**CLUH (Clustered mitochondria protein homolog), Sus scrofa**

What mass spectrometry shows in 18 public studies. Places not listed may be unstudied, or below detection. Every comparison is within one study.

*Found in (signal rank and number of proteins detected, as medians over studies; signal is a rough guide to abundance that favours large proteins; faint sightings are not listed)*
liver; #950 of 5600 (1 study)
left ventricle; #980 of 5000 (1 study)
right ventricle; #1000 of 5000 (1 study)
left atrium; #1100 of 5200 (1 study)
pancreatic ductal organoids; #1500 of 8300 (1 study)
longissimus dorsi muscle; #1200 of 5100 (1 study)
right atrium; #1300 of 5200 (1 study)
kidney; #1100 of 3300 (1 study)
heart; #790 of 1400 (1 study)
ileum; #1500 of 3300 (1 study)
anterior pituitary cells; #2100 of 6400 (1 study)
cecum; #1600 of 3500 (1 study)
pancreas; #2200 of 6500 (2 studies, 2000 to 2400)
heart left ventricle; #1800 of 3500 (1 study)
endometrium; #2300 of 5100 (1 study)
breast; #1500 of 2200 (1 study)
skeletal muscle; #1800 of 3000 (1 study)
jejunum; #2000 of 3500 (1 study)
granulosa cells; #2300 of 4300 (1 study)
duodenum; #2100 of 3500 (1 study)
cerebral cortex; #2400 of 4600 (1 study)
lung; #3300 of 6100 (1 study)
caudate nucleus; #3000 of 5100 (1 study)

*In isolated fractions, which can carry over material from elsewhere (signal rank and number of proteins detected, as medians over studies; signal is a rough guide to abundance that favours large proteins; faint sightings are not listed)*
liver, microsomes; #360 of 1600 (1 study)

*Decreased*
longissimus dorsi muscle of large-body Lijiang pigs; 6 months vs 0 months old, large-body Lijiang pigs: 1.8-fold (n=3)
longissimus dorsi muscle of small-body Lijiang pigs; 6 months vs 0 months old, small-body Lijiang pigs: 1.8-fold (n=3)